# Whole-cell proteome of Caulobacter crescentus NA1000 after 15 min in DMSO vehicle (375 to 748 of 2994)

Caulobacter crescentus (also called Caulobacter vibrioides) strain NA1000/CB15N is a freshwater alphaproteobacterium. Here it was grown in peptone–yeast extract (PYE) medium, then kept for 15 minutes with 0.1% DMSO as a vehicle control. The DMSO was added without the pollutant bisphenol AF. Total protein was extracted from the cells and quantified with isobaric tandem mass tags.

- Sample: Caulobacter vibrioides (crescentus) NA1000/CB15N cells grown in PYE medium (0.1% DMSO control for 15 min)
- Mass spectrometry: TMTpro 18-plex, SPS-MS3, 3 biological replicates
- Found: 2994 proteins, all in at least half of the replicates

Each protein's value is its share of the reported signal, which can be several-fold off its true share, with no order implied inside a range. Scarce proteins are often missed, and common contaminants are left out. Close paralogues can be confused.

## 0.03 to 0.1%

| Gene name | Description |
| --- | --- |
| accA | Acetyl-coenzyme A carboxylase carboxyl transferase subunit alpha |
| accD | Acetyl-coenzyme A carboxylase carboxyl transferase subunit beta |
| acrB | Cation/multidrug efflux pump AcrB |
| acrB3 | Cation/multidrug efflux pump, AcrB family |
| addA | DNA 3'-5' helicase |
| addB | ATP-dependent nuclease subunit B AddB |
| adk | Adenylate kinase |
| argB | Acetylglutamate kinase |
| argC | N-acetyl-gamma-glutamyl-phosphate reductase |
| argH | Argininosuccinate lyase |
| argJ | Arginine biosynthesis bifunctional protein ArgJ |
| aroB | 3-dehydroquinate synthase |
| astB | N-succinylarginine dihydrolase |
| bamD | Outer membrane protein assembly factor BamD |
| bamE | Beta-barrel assembly machine (BAM) protein BamE |
| bamF | Beta-barrel assembly machine (BAM) protein BamF |
| bioF | Putative 8-amino-7-oxononanoate synthase |
| CCNA_00006 | Enoyl-CoA hydratase |
| CCNA_00025 | Major facilitator superfamily transporter |
| CCNA_00060 | Mitochondrial-type Fe-S cluster assembly protein NFU |
| CCNA_00073 | HemY domain membrane protein |
| CCNA_00077 | Acyl-[acyl-carrier-protein] dehydrogenase MbtN |
| CCNA_00083 | Phosphoglucomutase |
| CCNA_00095 | Quinone oxidoreductase |
| CCNA_00109 | Thioredoxin |
| CCNA_00167 | Metallophosphatase family protein |
| CCNA_00206 | Succinyl-CoA:3-ketoacid-coenzyme A transferase subunit A |
| CCNA_00211 | Porphyromonas-type peptidyl-arginine deiminase |
| CCNA_00230 | Pseudouridine synthase |
| CCNA_00233 | UDP-N-acetylglucosamine 4,6-dehydratase |
| CCNA_00236 | Uncharacterized protein |
| CCNA_00255 | Beta-lactamase class C family protein |
| CCNA_00261 | Ribonucleoside-diphosphate reductase subunit beta |
| CCNA_00272 | DNA recombination protein RmuC homolog |
| CCNA_00288 | ABC-type sulfate transport system, periplasmic component |
| CCNA_00302 | Imidazolonepropionase-related amidohydrolase |
| CCNA_00309 | Inositol monophosphatase |
| CCNA_00313 | Peptidase, M14 family |
| CCNA_00315 | 3-polyprenyl-4-hydroxybenzoate decarboxylase |
| CCNA_00348 | Methyl-accepting chemotaxis protein |
| CCNA_00357 | Proline iminopeptidase |
| CCNA_00366 | Phosphonates transport ATP-binding protein phnC |
| CCNA_00379 | Thiol:disulfide interchange protein dsbA |
| CCNA_00390 | ADP-heptose--LPS heptosyltransferase |
| CCNA_00395 | Feruloyl-CoA synthetase |
| CCNA_00397 | Acetolactate synthase |
| CCNA_00413 | Poly(A) polymerase/tRNA-nucleotidyltransferase |
| CCNA_00451 | TonB-dependent receptor |
| CCNA_00466 | Glycosyltransferase |
| CCNA_00469 | GT1-family glycosyltransferase |
| CCNA_00505 | Ubiquinol-cytochrome c reductase iron-sulfur subunit |
| CCNA_00506 | Cytochrome b |
| CCNA_00526 | BMFP membrane fusogenic protein |
| CCNA_00562 | Dihydroorotate dehydrogenase (quinone) |
| CCNA_00565 | Glutathione hydrolase proenzyme |
| CCNA_00610 | Alpha-1,2-mannosidase |
| CCNA_00656 | site-specific DNA-methyltransferase (adenine-specific) |
| CCNA_00669 | Glycosyltransferase family 99 protein WbsX |
| CCNA_00690 | CarD-family transcriptional regulator |
| CCNA_00727 | Ribosomal-protein-alanine acetyltransferase |
| CCNA_00752 | 3-hydroxybutyryl-CoA dehydrogenase |
| CCNA_00858 | TonB-dependent receptor |
| CCNA_00909 | Uncharacterized protein |
| CCNA_00920 | DUF4167 domain-containing protein |
| CCNA_00933 | M28 Zn-Peptidase |
| CCNA_00968 | Gluconate kinase |
| CCNA_00970 | Long-chain-fatty-acid--CoA ligase |
| CCNA_01012 | N-formimino-L-glutamate deiminase |
| CCNA_01036 | M14 peptidase-family protein |
| CCNA_01055 | GT1 family glyscosyl transferase |
| CCNA_01056 | Methyltransferase |
| CCNA_01076 | Beta/gamma crystallin family protein |
| CCNA_01090 | DUF4139 domain-containing protein |
| CCNA_01162 | beta-glucosidase |
| CCNA_01165 | FkbM methyltransferase family protein |
| CCNA_01190 | Phosphoesterase |
| CCNA_01199 | Glucose-1-phosphate thymidylyltransferase |
| CCNA_01210 | Nucleotidyltransferase family protein |
| CCNA_01221 | Probable acyl carrier protein CCNA_01221 |
| CCNA_01223 | Putative acyl-CoA synthetase CCNA_01223 |
| CCNA_01242 | Amino acid permease |
| CCNA_01243 | ATP-dependent helicase hrpB |
| CCNA_01245 | 23S rRNA methyltransferase |
| CCNA_01246 | Methyltransferase |
| CCNA_01261 | Periplasmic multidrug efflux lipoprotein |
| CCNA_01268 | Cytochrome c |
| CCNA_01278 | Hpt domain-containing protein |
| CCNA_01303 | Putative auto-transporter adhesin head GIN domain-containing protein |
| CCNA_01341 | Probable periplasmic serine endoprotease DegP-like |
| CCNA_01353 | Myo-inositol-hexaphosphate 3-phosphohydrolase |
| CCNA_01368 | Acyl-CoA dehydrogenase |
| CCNA_01369 | Acyl-CoA dehydrogenase, short-chain specific |
| CCNA_01387 | tRNA (Uracil-5-)-methyltransferase related protein |
| CCNA_01396 | Tetratricopeptide repeat family protein |
| CCNA_01409 | Delta-aminolevulinic acid dehydratase |
| CCNA_01414 | 3-hydroxyisobutyryl-CoA hydrolase |
| CCNA_01416 | 3-hydroxyisobutyrate dehydrogenase |
| CCNA_01417 | 5-aminolevulinate synthase |
| CCNA_01444 | Poly(3-hydroxyalkanoate) polymerase |
| CCNA_01446 | Aminotransferase |
| CCNA_01479 | Tetratricopeptide repeat family protein |
| CCNA_01493 | Cysteine synthase |
| CCNA_01508 | Cystine-binding protein |
| CCNA_01509 | 3-oxoacyl-(Acyl-carrier-protein) synthase III |
| CCNA_01520 | Uncharacterized protein |
| CCNA_01522 | ATP-dependent protease subunit |
| CCNA_01535 | Single-stranded DNA-binding protein |
| CCNA_01563 | 2-dehydro-3-deoxygluconokinase |
| CCNA_01636 | Alkaline phosphatase |
| CCNA_01639 | Beta-lactamase family protein |
| CCNA_01677 | Carboxypeptidase G2 |
| CCNA_01678 | Arginine N-succinyltransferase, beta chain |
| CCNA_01684 | Phenylalanine-4-hydroxylase |
| CCNA_01691 | tRNA/rRNA methyltransferase |
| CCNA_01727 | Methyl-accepting chemotaxis protein |
| CCNA_01737 | Replicative DNA helicase |
| CCNA_01804 | Glutathione peroxidase |
| CCNA_01814 | histidine kinase |
| CCNA_01818 | Probable branched-chain-amino-acid aminotransferase |
| CCNA_01830 | TonB-dependent receptor |
| CCNA_01832 | Beta-glucosidase |
| CCNA_01856 | Ferrichrome-iron receptor |
| CCNA_01914 | 16S rRNA m(2)G 1207 methyltransferase RsmC |
| CCNA_01943 | Alpha/beta hydrolase family protein |
| CCNA_01960 | Biotin carboxyl carrier protein of acetyl-CoA carboxylase |
| CCNA_01966 | Vitamin B12-dependent ribonucleotide reductase |
| CCNA_02051 | Imidazolonepropionase related amidohydrolase |
| CCNA_02059 | Pseudouridine synthase |
| CCNA_02062 | DNA repair protein RecN |
| CCNA_02085 | beta-N-acetylhexosaminidase |
| CCNA_02087 | Deoxyguanosinetriphosphate triphosphohydrolase-like protein |
| CCNA_02093 | DUF885 domain-containing protein |
| CCNA_02112 | D-cysteine desulfhydrase |
| CCNA_02127 | Oxacillin resistance-associated protein fmtC |
| CCNA_02130 | Pyruvate kinase |
| CCNA_02137 | Endoglucanase H |
| CCNA_02161 | TetR-family transcriptional regulator |
| CCNA_02174 | Multidrug resistance efflux pump |
| CCNA_02180 | Iron-sulfur cluster carrier protein |
| CCNA_02182 | Phosphoserine phosphatase |
| CCNA_02185 | Acetolactate synthase |
| CCNA_02198 | Trans-isoprenyl diphosphate synthase |
| CCNA_02219 | TolA protein |
| CCNA_02221 | Methionine synthase |
| CCNA_02251 | Methylglutaconyl-CoA hydratase |
| CCNA_02273 | Glutathione peroxidase |
| CCNA_02304 | DUF2125 domain-containing protein |
| CCNA_02307 | Cyclohexadienyl dehydrogenase |
| CCNA_02312 | TraB superfamily protein |
| CCNA_02385 | Phospho-2-dehydro-3-deoxyheptonate aldolase |
| CCNA_02402 | Methyl-accepting chemotaxis protein |
| CCNA_02413 | Acyl-CoA dehydrogenase |
| CCNA_02447 | PspA/IM30 family regulatory protein |
| CCNA_02454 | N-methylhydantoinase HyuB |
| CCNA_02458 | Methylmalonyl-CoA mutase beta subunit |
| CCNA_02459 | methylmalonyl-CoA mutase |
| CCNA_02545 | Alkaline phosphatase |
| CCNA_02558 | Enantioselective peptide amidase |
| CCNA_02575 | DUF1476 domain-containing protein |
| CCNA_02588 | Aminopeptidase |
| CCNA_02597 | Lipoprotein |
| CCNA_02616 | 4-hydroxyphenylpyruvate dioxygenase |
| CCNA_02622 | M61 glycyl aminopeptidase |
| CCNA_02658 | 3-hydroxybutyryl-CoA dehydratase |
| CCNA_02662 | M28-family zinc peptidase |
| CCNA_02687 | Serine-pyruvate aminotransferase |
| CCNA_02701 | Xanthine dehydrogenase large subunit |
| CCNA_02716 | ABC transporter substrate-binding protein |
| CCNA_02850 | Cytochrome c-type biogenesis protein ccmI |
| CCNA_02854 | Two-component response regulator |
| CCNA_02860 | DnaJ-class molecular chaperone |
| CCNA_02914 | Zinc metalloprotease |
| CCNA_02915 | TldD/PmbA family protein |
| CCNA_02942 | Nucleoside-diphosphate-sugar epimerase |
| CCNA_02964 | Thioredoxin reductase |
| CCNA_02966 | Non-specific DNA-binding protein Dps/iron-binding ferritin-like antioxidant protein/ferroxidase |
| CCNA_03023 | TonB-dependent receptor |
| CCNA_03028 | prephenate dehydratase |
| CCNA_03029 | 3-deoxy-manno-octulosonate cytidylyltransferase |
| CCNA_03030 | Cytochrome c2 |
| CCNA_03032 | Leucyl aminopeptidase |
| CCNA_03102 | Uncharacterized protein |
| CCNA_03149 | beta-glucosidase |
| CCNA_03177 | Methylmalonyl-CoA mutase MeaA-like protein |
| CCNA_03207 | DUF72 domain-containing protein |
| CCNA_03227 | TonB-dependent receptor |
| CCNA_03247 | Methyl-accepting chemotaxis protein |
| CCNA_03249 | TonB-dependent receptor |
| CCNA_03281 | Lrp-family transcriptional regulator |
| CCNA_03284 | Adenine deaminase |
| CCNA_03296 | TetR-family transcriptional regulator |
| CCNA_03300 | RND family efflux transporter, MFP subunit |
| CCNA_03314 | ferredoxin--NADP(+) reductase |
| CCNA_03316 | UDP-N-acetylglucosamine 4,6-dehydratase/UDP-D-quinovosamine 4-dehydrogenase |
| CCNA_03363 | Conserved hypothetical membrane protein |
| CCNA_03371 | Bacterioferritin |
| CCNA_03401 | Conserved hypothetical cytosolic protein |
| CCNA_03402 | NAD(P)H quinone oxidoreductase, PIG3 family |
| CCNA_03455 | GT1-family glycosyltransferase |
| CCNA_03483 | ABC transporter ATP-binding protein |
| CCNA_03495 | D-beta-hydroxybutyrate dehydrogenase |
| CCNA_03496 | UPF0246 protein CCNA_03496 |
| CCNA_03504 | Acyl-CoA dehydrogenase |
| CCNA_03509 | Zinc protease |
| CCNA_03524 | Di-/tripeptide transporter |
| CCNA_03531 | Carboxypeptidase S1 |
| CCNA_03548 | Carboxy-terminal processing protease |
| CCNA_03618 | SCO1/SenC family protein |
| CCNA_03627 | ATP phosphoribosyltransferase regulatory subunit |
| CCNA_03653 | Thioredoxin |
| CCNA_03663 | NADP-dependent malic enzyme |
| CCNA_03681 | ABC transporter ATP-binding protein |
| CCNA_03686 | Alpha2 macroglobulin domain-containing extracellular protein |
| CCNA_03718 | NADH-ubiquinone oxidoreductase subunit |
| CCNA_03732 | N-acyl-D-glucosamine 2-epimerase |
| CCNA_03750 | L-threonine dehydratase catabolic TdcB |
| CCNA_03751 | Peptidyl-prolyl cis-trans isomerase |
| CCNA_03777 | Tas protein |
| CCNA_03808 | Organic solvent resistance transport system Ttg2C protein |
| CCNA_03810 | Organic solvent resistance transport system ATP-binding protein |
| CCNA_03830 | Multidrug resistance protein A, efflux pump |
| CCNA_03835 | 3-oxoacyl-[acyl-carrier-protein] synthase 1 |
| CCNA_03848 | ATP-grasp domain protein |
| CCNA_03874 | Carboxymethylenebutenolidase |
| CCNA_03909 | Tat pathway signal sequence domain protein |
| cheB | Protein-glutamate methylesterase/protein-glutamine glutaminase |
| chpT | Histidine phosphotransferase ChpT |
| coxB | Cytochrome c oxidase subunit 2 |
| cpaE | Pilus assembly ATPase CpaE |
| crbA | D-alanyl-D-alanine serine-type carboxypeptidase CrbA |
| cspC | Cold shock protein CspC |
| ctrA | Cell cycle transcriptional regulator CtrA |
| cydA | Cytochrome bd-type quinol oxidase, subunit 1 cydA |
| cysS | Cysteine--tRNA ligase |
| dapE | Succinyl-diaminopimelate desuccinylase |
| der | GTPase Der |
| divL | histidine kinase |
| dnaA | Chromosomal replication initiator protein DnaA |
| dnaE1 | DNA polymerase III subunit alpha |
| dnaG | DNA primase |
| dnaJ | Chaperone protein DnaJ |
| era | GTPase Era |
| exbB | TonB accessory protein exbB |
| fabA | 3-hydroxydecanoyl-[acyl-carrier-protein] dehydratase |
| fabI | Enoyl-[acyl-carrier-protein] reductase |
| fixG | Polyferredoxin protein fixG |
| fixI | E1-E2 cation pump ATPase fixI |
| fixL | histidine kinase |
| flbA | FlbA protein |
| flbD | AAA-family response regulator flbD |
| flgE | Flagellar hook protein FlgE |
| fliF | Flagellar M-ring protein |
| fliG | Flagellar motor switch protein FliG |
| fliL | Flagellar FliL protein |
| folD | Bifunctional protein FolD |
| ftsI | Probable peptidoglycan D,D-transpeptidase FtsI |
| ftsK | DNA translocase FtsK |
| ftsZ | Cell division protein FtsZ |
| fzlA | FtsZ-localized protein A |
| gcvPA | Probable glycine dehydrogenase (decarboxylating) subunit 1 |
| glnD | Bifunctional uridylyltransferase/uridylyl-removing enzyme |
| glnE | Bifunctional glutamine synthetase adenylyltransferase/adenylyl-removing enzyme |
| gltD | Glutamate synthase (NADPH) small chain GltD |
| gmd | GDP-mannose 4,6-dehydratase |
| gpmA | 2,3-bisphosphoglycerate-dependent phosphoglycerate mutase |
| gpsA | Glycerol-3-phosphate dehydrogenase |
| hemC | Porphobilinogen deaminase |
| hemH | Ferrochelatase |
| hflX | GTPase HflX |
| hisA | 1-(5-phosphoribosyl)-5-[(5-phosphoribosylamino)methylideneamino] imidazole-4-carboxamide isomerase |
| hisB | Imidazoleglycerol-phosphate dehydratase |
| hisS | Histidine--tRNA ligase |
| hldD | ADP-L-glycero-D-manno-heptose-6-epimerase |
| hpf | Ribosome hibernation promoting factor |
| hppA | K(+)-insensitive pyrophosphate-energized proton pump |
| hslO | 33 kDa chaperonin |
| hutI | Imidazolonepropionase |
| ilvD | Dihydroxy-acid dehydratase |
| infC | Translation initiation factor IF-3 |
| ispH | 4-hydroxy-3-methylbut-2-enyl diphosphate reductase |
| katG | Catalase-peroxidase |
| kdsA | 2-dehydro-3-deoxyphosphooctonate aldolase |
| kduI | 4-deoxy-L-threo-5-hexosulose-uronate ketol-isomerase |
| ldtD | L,D-transpeptidase LdtD |
| leuB | 3-isopropylmalate dehydrogenase |
| leuC | 3-isopropylmalate dehydratase large subunit |
| lipA | Lipoyl synthase |
| map | Methionine aminopeptidase |
| metZ | O-succinylhomoserine sulfhydrylase |
| miaB | tRNA-2-methylthio-N(6)-dimethylallyladenosine synthase |
| mltG | Endolytic murein transglycosylase |
| mnmG | tRNA uridine 5-carboxymethylaminomethyl modification enzyme MnmG |
| mreC | Cell shape-determining protein MreC |
| murB | UDP-N-acetylenolpyruvoylglucosamine reductase |
| murD | UDP-N-acetylmuramoylalanine--D-glutamate ligase |
| murE | UDP-N-acetylmuramoyl-L-alanyl-D-glutamate--2,6-diaminopimelate ligase |
| murF | UDP-N-acetylmuramoyl-tripeptide--D-alanyl-D-alanine ligase |
| mutS | DNA mismatch repair protein MutS |
| nadA | Quinolinate synthase |
| nadE | Glutamine-dependent NAD(+) synthetase |
| nagA | N-acetyl-glucosamine/N-acetyl-chitin oligosaccharide outer membrane transporter nagA |
| ndk | Nucleoside diphosphate kinase |
| ntrC | DNA-binding transcriptional regulator NtrC |
| nuoB | NADH-quinone oxidoreductase subunit B |
| nuoE | NADH-quinone oxidoreductase chain E |
| nuoI | NADH-quinone oxidoreductase subunit I |
| nusB | Transcription antitermination protein NusB |
| panC | Pantothenate synthetase |
| parB | Chromosome-partitioning protein ParB |
| pbp1A | peptidoglycan glycosyltransferase |
| pbpY | Penicillin-binding protein 1A |
| perA | Perosamine synthetase PerA |
| pgi | Glucose-6-phosphate isomerase |
| pgl | 6-phosphogluconolactonase |
| pheS | Phenylalanine--tRNA ligase alpha subunit |
| pleC | histidine kinase |
| plsX | Phosphate acyltransferase |
| podJ | Localization factor PodJL |
| popA | Cyclic di-GMP effector protein PopA |
| ppa | Inorganic pyrophosphatase |
| ppk1 | Polyphosphate kinase |
| ppx1 | Exopolyphosphatase |
| prfA | Peptide chain release factor 1 |
| prfB | Peptide chain release factor 2 |
| prmC | Release factor glutamine methyltransferase |
| proA | Gamma-glutamyl phosphate reductase |
| pstB | Phosphate import ATP-binding protein PstB |
| ptsP | phosphoenolpyruvate--protein phosphotransferase |
| purM | Phosphoribosylformylglycinamidine cyclo-ligase |
| purS | Phosphoribosylformylglycinamidine synthase subunit PurS |
| pyrH | Uridylate kinase |
| qor | Quinone oxidoreductase |
| queA | S-adenosylmethionine:tRNA ribosyltransferase-isomerase |
| rbfA | Ribosome-binding factor A |
| rnr | Ribonuclease R |
| rph | Ribonuclease PH |
| rplK | Large ribosomal subunit protein uL11 |
| rplM | Large ribosomal subunit protein uL13 |
| rplP | Large ribosomal subunit protein uL16 |
| rplS | Large ribosomal subunit protein bL19 |
| rpmB | Large ribosomal subunit protein bL28 |
| rpmE | Large ribosomal subunit protein bL31 |
| rpoZ | DNA-directed RNA polymerase subunit omega |
| rpsI | Small ribosomal subunit protein uS9 |
| rpsM | Small ribosomal subunit protein uS13 |
| rpsT | Small ribosomal subunit protein bS20 |
| rsaD | Type I protein secretion ATP-binding protein RsaD |
| rsaFa | Type I secretion outer membrane protein RsaFa |
| rsaFb | Type I secretion outer membrane protein rsaFb |
| rsfS | Ribosomal silencing factor RsfS |
| rsmI | Ribosomal RNA small subunit methyltransferase I |
| sdpA | Soluble lytic murein transglycosylase SdpA |
| smc | Chromosome partition protein Smc |
| spoT | GTP pyrophosphokinase rsh |
| sppA | Signal peptide peptidase A |
| srp | Signal recognition particle protein |
| stpD | Stalk cross-band protein StpD |
| sufC | ATP-dependent transporter SufC |
| thiC | Phosphomethylpyrimidine synthase |
| thiG | Thiazole synthase |
| tolB | Tol-Pal system protein TolB |
| tonB1 | TonB1 protein |
| trmFO | Methylenetetrahydrofolate--tRNA-(uracil-5-)-methyltransferase TrmFO |
| trpA | Tryptophan synthase alpha chain |
| trpC | Indole-3-glycerol phosphate synthase |
| trpD | Anthranilate phosphoribosyltransferase |
| trpE | Anthranilate synthase component 1 |
| trpS | Tryptophan--tRNA ligase |
| tsaD | tRNA N6-adenosine threonylcarbamoyltransferase |
| tyrS | Tyrosine--tRNA ligase |
| xylC | Xylonolactonase xylC |
| xylD | Xylonate dehydratase xylD |
| xylR | Transcriptional regulator xylR |
| ybgF | Cell division coordinator CpoB |